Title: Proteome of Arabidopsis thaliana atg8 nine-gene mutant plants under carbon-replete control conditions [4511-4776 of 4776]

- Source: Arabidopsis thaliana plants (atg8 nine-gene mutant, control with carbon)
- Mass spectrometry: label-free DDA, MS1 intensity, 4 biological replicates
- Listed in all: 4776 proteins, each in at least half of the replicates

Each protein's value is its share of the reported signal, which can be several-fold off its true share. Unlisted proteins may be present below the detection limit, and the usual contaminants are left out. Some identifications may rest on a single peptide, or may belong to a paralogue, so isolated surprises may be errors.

rank,gene,protein_name,amount (ppm)
4511,At2g29260,"Tropinone reductase homolog At2g29260, chloroplastic",0.34
4512,At1g53345,DHHA1 domain protein,0.34
4513,At3g50370,Uncharacterized protein,0.34
4514,At1g03290,ELKS/Rab6-interacting/CAST family protein,0.34
4515,ASHR2,Histone-lysine N-methyltransferase ASHR2,0.33
4516,At2g37680,Glucose-induced degradation-like protein,0.33
4517,TH2,"Bifunctional TH2 protein, mitochondrial",0.33
4518,At5g09270,(thale cress) hypothetical protein,0.32
4519,At1g27150,T7N9.21,0.32
4520,At4g31740,Sec1/munc18-like (SM) proteins superfamily,0.32
4521,COX17-1,Cytochrome c oxidase copper chaperone 1,0.32
4522,SEC10a,Exocyst complex component SEC10a,0.32
4523,SIRB,"Sirohydrochlorin ferrochelatase, chloroplastic",0.32
4524,At2g42320,Uncharacterized protein At2g42320,0.31
4525,GCD1,Small ribosomal subunit protein mS75,0.31
4526,AT3G49490.1,,0.31
4527,LST8-1,Target of rapamycin complex subunit LST8-1,0.31
4528,NUP133,Nuclear pore complex protein NUP133,0.31
4529,MCU6,Chloroplastic calcium uniporter protein,0.3
4530,At5g13970,U5 small nuclear ribonucleoprotein TSSC4,0.3
4531,ELF5A-1,Eukaryotic translation initiation factor 5A-1,0.3
4532,At1g26690,Transmembrane emp24 domain-containing protein p24delta9,0.29
4533,At1g72820,Solute carrier family 25 member 44,0.29
4534,QUA2,Probable pectin methyltransferase QUA2,0.29
4535,At4g32000,Protein kinase domain-containing protein,0.29
4536,AZI1,pEARLI1-like lipid transfer protein 1,0.28
4537,EIF4B2,Eukaryotic translation initiation factor 4B2,0.28
4538,CDS2,Phosphatidate cytidylyltransferase 2,0.28
4539,LTPG13,Non-specific lipid transfer protein GPI-anchored 13,0.28
4540,MSR2,Protein MANNAN SYNTHESIS-RELATED 2,0.28
4541,TOM20-4,Mitochondrial import receptor subunit TOM20-4,0.28
4542,RNL,tRNA ligase 1,0.28
4543,AT1G49400.1,embryo defective 1129,0.27
4544,At3g25680,SLH domain protein,0.27
4545,DEK4,DEK domain-containing chromatin-associated protein 4,0.27
4546,At3g49140,Uncharacterized protein At3g49140,0.27
4547,NAR1,Protein NAR1,0.27
4548,UBQ12,Polyubiquitin 12,0.27
4549,AT3G56630.1,"cytochrome P450, family 94, subfamily D, polypeptide 2",0.26
4550,At2g41150,Plant/protein,0.26
4551,VAMP711,Vesicle-associated membrane protein 711,0.26
4552,At5g15760,Small ribosomal subunit protein cS23y,0.26
4553,At2g15130,Plant basic secretory protein (BSP) family protein,0.26
4554,ATJ2,Chaperone protein dnaJ 2,0.26
4555,PPA3,Soluble inorganic pyrophosphatase 3,0.26
4556,At1g08160,Uncharacterized protein At1g08160,0.25
4557,At2g45640,Histone deacetylase complex subunit SAP18,0.25
4558,XTH15,Xyloglucan endotransglucosylase/hydrolase protein 15,0.25
4559,NPC3,Non-specific phospholipase C3,0.25
4560,At3g18430,Calcineurin b subunit (Protein phosphatase 2b regulatory subunit)-like protein,0.25
4561,At2g42310,Uncharacterized protein,0.24
4562,IWS1,Protein IWS1 homolog 1,0.24
4563,At2g44360,Ecotropic viral integration site protein,0.24
4564,TMK1,Receptor protein kinase TMK1,0.24
4565,AT5G35690.1,Wss1/SPRTN type repair protease B,0.24
4566,PNC2,Peroxisomal adenine nucleotide carrier 2,0.23
4567,At1g75130,"cytochrome P450, family 721, subfamily A, polypeptide 1",0.23
4568,PLT5,Polyol transporter 5,0.23
4569,BHLH79,Transcription factor bHLH79,0.23
4570,At5g05030,Neprosin PEP catalytic domain-containing protein,0.23
4571,At1g15870,Mitochondrial glycoprotein family protein,0.23
4572,At5g59540,1-aminocyclopropane-1-carboxylate oxidase homolog 12,0.23
4573,At3g13990,GBF-interacting protein 1 N-terminal domain-containing protein,0.23
4574,At1g45150,"Alpha-1,6-mannosyl-glycoprotein 2-beta-N-acetylglucosaminyltransferase",0.22
4575,At3g02710,ARM repeat superfamily protein,0.22
4576,ELC,Protein ELC,0.21
4577,LTP10,Non-specific lipid-transfer protein 10,0.21
4578,At5g10740,Probable protein phosphatase 2C 69,0.21
4579,CRSP,CO(2)-response secreted protease,0.21
4580,SCD2,Coiled-coil domain-containing protein SCD2,0.21
4581,ND5,NADH-ubiquinone oxidoreductase chain 5,0.21
4582,CYP89A9,Cytochrome P450 89A9,0.21
4583,At3g46920,Protein kinase superfamily protein with octicosapeptide/Phox/Bem1p domain,0.2
4584,VIII-1,Myosin-1,0.2
4585,At5g50840,Alpha-taxilin-like protein,0.2
4586,At3g20120,"cytochrome P450, family 705, subfamily A, polypeptide 21",0.2
4587,YBEY,"Endoribonuclease YBEY, chloroplastic",0.2
4588,OASA2,Putative inactive cysteine synthase 2,0.2
4589,NAS1,Nicotianamine synthase 1,0.2
4590,WDL5,Protein WVD2-like 5,0.2
4591,LSM7,Sm-like protein LSM7,0.2
4592,GMII,Alpha-mannosidase 2,0.2
4593,RH7,DEAD-box ATP-dependent RNA helicase 7,0.19
4594,SCPL5,Serine carboxypeptidase-like 5,0.19
4595,PES1,"Phytyl ester synthase 1, chloroplastic",0.19
4596,ENODL9,Early nodulin-like protein 9,0.19
4597,At1g43860,At1g43860,0.19
4598,NAPRT2,Nicotinate phosphoribosyltransferase 2,0.18
4599,PNC1,Peroxisomal adenine nucleotide carrier 1,0.18
4600,THIM,Hydroxyethylthiazole kinase,0.18
4601,NUP43,Nuclear pore complex protein NUP43,0.18
4602,AT1G19140.2,,0.18
4603,At2g27290,At2g27290,0.17
4604,ACA10,"Calcium-transporting ATPase 10, plasma membrane-type",0.17
4605,ACBP3,Acyl-CoA-binding domain-containing protein 3,0.17
4606,UBP24,Ubiquitin carboxyl-terminal hydrolase 24,0.17
4607,COR15B,"Protein COLD-REGULATED 15B, chloroplastic",0.17
4608,At1g17330,cyclic nucleotidedependent phosphodiesterase 1,0.16
4609,BZIP18,bZIP transcription factor 18,0.16
4610,MSSP1,Monosaccharide-sensing protein 1,0.16
4611,At5g35735,Cytochrome b561 and DOMON domain-containing protein At5g35735,0.16
4612,At3g27180,At3g27180,0.16
4613,TIC21,"Protein TIC 21, chloroplastic",0.16
4614,SEC8,Exocyst complex component SEC8,0.16
4615,APY2,Apyrase 2,0.16
4616,At3g55600,At3g55600,0.16
4617,MBF1B,Multiprotein-bridging factor 1b,0.16
4618,At5g01670,At5g01670,0.15
4619,SPD1,Protein SEEDLING PLASTID DEVELOPMENT 1,0.15
4620,RABA1D,Ras-related protein RABA1d,0.15
4621,At1g13990,AT4g27310/M4I22_120,0.15
4622,At5g15640,Mitochondrial substrate carrier family protein,0.15
4623,At3g07810,Putative RNA-binding protein,0.14
4624,ADS2,Delta-9 acyl-lipid desaturase 2,0.14
4625,BAM9,Inactive beta-amylase 9,0.14
4626,At5g04830,(thale cress) hypothetical protein,0.13
4627,At1g48110,evolutionarily conserved C-terminal region 7,0.13
4628,S-ACP-DES1,"Stearoyl-[acyl-carrier-protein] 9-desaturase 1, chloroplastic",0.13
4629,SMR11,Cyclin-dependent protein kinase inhibitor SMR11,0.13
4630,IQM1,IQ domain-containing protein IQM1,0.13
4631,atpI,"ATP synthase subunit a, chloroplastic",0.13
4632,At1g63010,SPX domain-containing membrane protein At1g63010,0.13
4633,At3g53040,Late embryogenesis abundant protein At3g53040,0.12
4634,At2g17320,AT2G17320 protein,0.12
4635,CALS10,Callose synthase 10,0.12
4636,At4g39110,Probable receptor-like protein kinase At4g39110,0.12
4637,APX6,Putative L-ascorbate peroxidase 6,0.12
4638,BIP3,Heat shock 70 kDa protein BIP3,0.12
4639,LEA14,Probable desiccation-related protein LEA14,0.12
4640,MCM4,DNA replication licensing factor MCM4,0.12
4641,SMG7,Nonsense-mediated mRNA decay factor SMG7,0.11
4642,AT4G16330.2,,0.11
4643,KIN14B,Kinesin-like protein KIN-14B,0.11
4644,At1g77930,DNA J protein C65,0.11
4645,At1g73090,Uncharacterized protein At1g73090,0.11
4646,AT5G19290.1,,0.11
4647,At4g00750,Probable methyltransferase PMT15,0.11
4648,MDN1,Midasin,0.11
4649,At3g05730,Defensin-like protein 205,0.1
4650,CRWN1,Protein CROWDED NUCLEI 1,0.1
4651,TOM6,Mitochondrial import receptor subunit TOM6 homolog,0.1
4652,PCMP-H18,"Pentatricopeptide repeat-containing protein At1g09410, mitochondrial",0.1
4653,At3g15351,Uncharacterized protein,0.1
4654,AT3G44670.1,DANGEROUS MIX2h,0.1
4655,TON1B,Protein TONNEAU 1b,0.1
4656,AHL,"3',5'-bisphosphate nucleotidase AHL",0.099
4657,At2g15240,At2g15240/F15A23.2,0.099
4658,ECT1,YTH domain-containing protein ECT1,0.097
4659,At2g45330,"embryo defective 1067, 2' tRNA phosphotransferase",0.096
4660,COG7,Conserved oligomeric Golgi complex subunit 7,0.096
4661,KLCR2,Protein KINESIN LIGHT CHAIN-RELATED 2,0.095
4662,PDR2,Probable manganese-transporting ATPase PDR2,0.094
4663,IBR5,Protein-tyrosine-phosphatase IBR5,0.093
4664,At4g09580,Uncharacterized membrane protein At4g09580,0.093
4665,At5g61450,P-loop containing nucleoside triphosphate hydrolases superfamily protein,0.092
4666,At5g51510,(thale cress) hypothetical protein,0.091
4667,At2g32450,Uncharacterized TPR repeat-containing protein At2g32450,0.091
4668,At3g17520,Late embryogenesis abundant protein (LEA) family protein,0.09
4669,ATG4B,Cysteine protease ATG4b,0.09
4670,SPS4,Sucrose-phosphate synthase 4,0.09
4671,At1g36320,Uncharacterized protein,0.09
4672,BGAL4,Beta-galactosidase 4,0.089
4673,P58IPK,DnaJ protein P58IPK homolog,0.089
4674,SR,Serine racemase,0.088
4675,RAB18,Dehydrin Rab18,0.087
4676,AGD3,ADP-ribosylation factor GTPase-activating protein AGD3,0.087
4677,SAP7,Zinc finger A20 and AN1 domain-containing stress-associated protein 7,0.086
4678,PEX19-1,Peroxisome biogenesis protein 19-1,0.085
4679,PCMP-H37,"Pentatricopeptide repeat-containing protein At2g01510, mitochondrial",0.085
4680,AT3G52660.2,,0.084
4681,MSL7,Mechanosensitive ion channel protein 7,0.083
4682,TAF15B,Transcription initiation factor TFIID subunit 15b,0.082
4683,MAX2,F-box protein MAX2,0.082
4684,AT1G14130.1,DIOXYGENASE FOR AUXIN OXIDATION 1,0.081
4685,At5g14710,(thale cress) hypothetical protein,0.081
4686,FLA15,Fasciclin-like arabinogalactan protein 15,0.078
4687,GNTI,"Alpha-1,3-mannosyl-glycoprotein 2-beta-N-acetylglucosaminyltransferase",0.077
4688,NRPB9B,"DNA-directed RNA polymerases II, IV and V subunit 9B",0.077
4689,LARP1A,La-related protein 1A,0.077
4690,AT5G42090.1,,0.076
4691,At1g16270,B4 Raf-like protein kinase,0.074
4692,UGT71C3,UDP-glycosyltransferase 71C3,0.074
4693,At5g05360,At5g05360,0.074
4694,SR45,Serine/arginine-rich splicing factor SR45,0.074
4695,At3g29240,AT3g29240/MXO21_9,0.072
4696,PAP18,Purple acid phosphatase 18,0.071
4697,At1g72090,Threonylcarbamoyladenosine tRNA methylthiotransferase,0.071
4698,At3g59630,2-(3-amino-3-carboxypropyl)histidine synthase subunit 2,0.071
4699,PIRL4,Plant intracellular Ras-group-related LRR protein 4,0.07
4700,SGPP,Haloacid dehalogenase-like hydrolase domain-containing protein Sgpp,0.069
4701,At3g51580,(thale cress) hypothetical protein,0.068
4702,SYP122,Syntaxin-122,0.066
4703,SIS8,Probable serine/threonine-protein kinase SIS8,0.066
4704,At1g79270,evolutionarily conserved C-terminal region 8,0.066
4705,NOA1,"NO-associated protein 1, chloroplastic/mitochondrial",0.064
4706,At3g30340,WAT1-related protein At3g30340,0.063
4707,At5g05570,Tomosyn,0.063
4708,At4g26620,Sucrase-like protein,0.062
4709,At2g31740,S-adenosyl-L-methionine-dependent methyltransferases superfamily protein,0.061
4710,HSP70-18,Heat shock 70 kDa protein 18,0.06
4711,RRA3,Arabinosyltransferase RRA3,0.06
4712,CLPX3,"CLP protease regulatory subunit CLPX3, mitochondrial",0.059
4713,IAN9,Immune-associated nucleotide-binding protein 9,0.059
4714,TIC,Protein TIME FOR COFFEE,0.056
4715,DEK2,DEK domain-containing chromatin-associated protein 2,0.054
4716,At2g39270,"Probable adenylate kinase 6, chloroplastic",0.054
4717,CALS8,Putative callose synthase 8,0.054
4718,At3g19950,E3 ubiquitin-protein ligase RING1-like,0.053
4719,FUC95A,Alpha-L-fucosidase 2,0.051
4720,At1g73460,plant-specific dual-specificity tyrosine phosphorylation-regulated kinase 2A,0.051
4721,GRP3S,Glycine-rich protein 3 short isoform,0.051
4722,AT5G17910.3,,0.05
4723,MT3,Metallothionein-like protein 3,0.047
4724,At2g14835,Expressed protein,0.046
4725,At1g58110,Basic-leucine zipper (BZIP) transcription factor family protein,0.046
4726,MCU2,"Calcium uniporter protein 2, mitochondrial",0.045
4727,PIRL1,Plant intracellular Ras-group-related LRR protein 1,0.045
4728,FC2,"Ferrochelatase-2, chloroplastic",0.044
4729,At5g18630,Alpha/beta-Hydrolases superfamily protein,0.042
4730,PAPS4,Nuclear poly(A) polymerase 4,0.041
4731,At4g33140,AT4g33140/F4I10_70,0.04
4732,At3g23540,Serine aminopeptidase S33 domain-containing protein,0.04
4733,ATE1,Arginyl-tRNA--protein transferase 1,0.039
4734,TOZ,Protein TORMOZ EMBRYO DEFECTIVE,0.039
4735,At5g27970,ARM repeat superfamily protein,0.039
4736,OBE2,Protein OBERON 2,0.038
4737,At4g30100,P-loop containing nucleoside triphosphate hydrolases superfamily protein,0.038
4738,At1g11330,G-type lectin S-receptor-like serine/threonine-protein kinase At1g11330,0.037
4739,At3g10130,"Heme-binding-like protein At3g10130, chloroplastic",0.037
4740,CLC-G,Putative chloride channel-like protein CLC-g,0.036
4741,PCMP-H35,Putative pentatricopeptide repeat-containing protein At5g09950,0.035
4742,At3g15410,Leucine-rich repeat (LRR) family protein,0.035
4743,LWD1,WD repeat-containing protein LWD1,0.034
4744,UGT85A4,UDP-glycosyltransferase 85A4,0.034
4745,RPS16-2,Small ribosomal subunit protein bS16m/bS16c,0.033
4746,PUX9,Plant UBX domain-containing protein 9,0.032
4747,At1g80030,DNA J protein A7,0.032
4748,At5g15030,Paired amphipathic helix (PAH2) superfamily protein,0.031
4749,At1g48570,RanBP2-type domain-containing protein,0.03
4750,At5g13200,GEM-like protein 5,0.03
4751,CRY1,Cryptochrome-1,0.029
4752,UPL4,E3 ubiquitin-protein ligase UPL4,0.027
4753,PXG3,Probable peroxygenase 3,0.026
4754,AT3G49990.1,,0.025
4755,PAT09,Probable protein S-acyltransferase 9,0.023
4756,RTNLB16,Reticulon-like protein B16,0.023
4757,CASP3,Casparian strip membrane protein 3,0.023
4758,At5g52882,AT5G52882 protein,0.022
4759,At1g04140,Transducin family protein / WD-40 repeat family protein,0.02
4760,SCPL3,Serine carboxypeptidase-like 3,0.02
4761,ABCG31,ABC transporter G family member 31,0.019
4762,At1g01770,Propionyl-CoA carboxylase,0.017
4763,At4g25580,CAP160 protein,0.016
4764,At4g01290,Conserved Binding of eIF4E 1,0.014
4765,At4g31830,(thale cress) hypothetical protein,0.014
4766,At4g32175,Ribosomal RNA-processing protein 40,0.013
4767,TCX6,Protein tesmin/TSO1-like CXC 6,0.012
4768,ALB3,"Inner membrane protein ALBINO3, chloroplastic",0.011
4769,At5g19151,Uncharacterized protein,0.0097
4770,PDP3,PWWP domain-containing protein 3,0.0094
4771,At1g05070,At1g05070/T7A14_6,0.0089
4772,At1g04200,Dymeclin,0.0085
4773,SGR9,"E3 ubiquitin-protein ligase SGR9, amyloplastic",0.0065
4774,ZOP1,Zinc finger protein ZOP1,0.0048
4775,FHY1,"Flavin mononucleotide hydrolase 1, chloroplatic",0.0045
4776,At2g38430,DUF7903 domain-containing protein,0.0041